**Mus musculus Cela3b Chymotrypsin-like elastase family member 3B [Q9CQ52]**

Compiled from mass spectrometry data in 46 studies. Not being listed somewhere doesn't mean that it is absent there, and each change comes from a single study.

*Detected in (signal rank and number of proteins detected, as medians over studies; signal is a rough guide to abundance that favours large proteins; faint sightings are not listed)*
feces (Mus musculus with microbial community) [no. 4 of 170 (1 study)]
feces [no. 16 of 560 (2 studies, 14 to 18)]
pancreas [no. 35 of 1800 (6 studies, 12 to 130)]
cecal contents (microbial community with Mus musculus) [no. 54 of 1800 (1 study)]
intestinal juice [no. 33 of 360 (1 study)]
feces (microbial community with Mus musculus) [no. 46 of 680 (3 studies, 11 to 410)]
small intestine [no. 580 of 6900 (1 study)]
urine [no. 180 of 610 (3 studies, 55 to 1000)]
intestine [no. 730 of 6000 (4 studies, 85 to 2800)]
cecum [no. 620 of 4200 (1 study)]
jejunum [no. 720 of 5400 (3 studies, 120 to 1700)]
pancreatic islets [no. 850 of 5900 (5 studies, 200 to 2600)]
blood serum [no. 620 of 950 (2 studies, 550 to 680)]
pancreatic epithelial cells [no. 1600 of 5400 (1 study)]
blood plasma [no. 830 of 1400 (3 studies, 540 to 1700)]
colon [no. 1700 of 3200 (3 studies, 370 to 1800)]
spleen [no. 2500 of 6100 (5 studies, 1400 to 2900)]
ileum [no. 2200 of 3800 (2 studies, 270 to 4100)]
stomach [no. 3600 of 7700 (3 studies, 1200 to 4900)]

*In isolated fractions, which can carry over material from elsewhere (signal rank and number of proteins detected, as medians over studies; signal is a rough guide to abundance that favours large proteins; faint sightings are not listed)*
pancreas, soluble fraction [no. 42 of 4000 (1 study)]
feces, extracellular proteins (Mus musculus with microbial community) [no. 27 of 370 (1 study)]
pancreas, peptide fraction (molecular weight cut-off filtrate) [no. 110 of 510 (1 study)]

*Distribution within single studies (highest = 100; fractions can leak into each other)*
liver 100, brain 19, kidney 18

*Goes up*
germ-free vs conventional microbiota, in cecum of adult female C57BL/6J mice: 8× (n=7)
high-fat diet vs control diet, in faeces of mice: 4× (n=9)
high-fat diet vs low-fat diet, in pancreas of C57BL/6J mice: 1.9× (n=12)

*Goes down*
2'-fucosyllactose supplementation vs none, both on a high-fat diet, in faeces of mice: 5.7× (n=9)

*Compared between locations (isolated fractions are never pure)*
liver vs brain, in Mus musculus: 5.3× higher (n=2)